== Perfluorooctanesulfonic acid ==

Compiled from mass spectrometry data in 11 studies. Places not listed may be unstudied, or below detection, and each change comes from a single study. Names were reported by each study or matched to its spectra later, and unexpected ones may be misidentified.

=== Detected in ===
blood plasma (Homo sapiens) | 10 studies
blood serum (Homo sapiens) | 1 study
blood serum (Homo sapiens with Plasmodium falciparum) | 1 study
blood (Homo sapiens) | 1 study

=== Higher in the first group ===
STZ plus high-fat diet (STAM) vs control at 7 weeks of age, in serum of male C57BL/6 STAM-model mice at 7 weeks of age: 1.5-fold (n=5)